**Tripartite motif-containing protein 16-like (LOC100006950) in Danio rerio [A0A8M1Q7Z6]**

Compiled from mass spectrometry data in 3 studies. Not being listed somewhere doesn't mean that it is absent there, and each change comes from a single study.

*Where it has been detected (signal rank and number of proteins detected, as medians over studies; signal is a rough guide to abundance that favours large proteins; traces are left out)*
* gastrointestinal tract  no. 850 of 1700 (1 study)
* liver  no. 2600 of 5200 (1 study)
* sperm  no. 3000 of 4700 (1 study)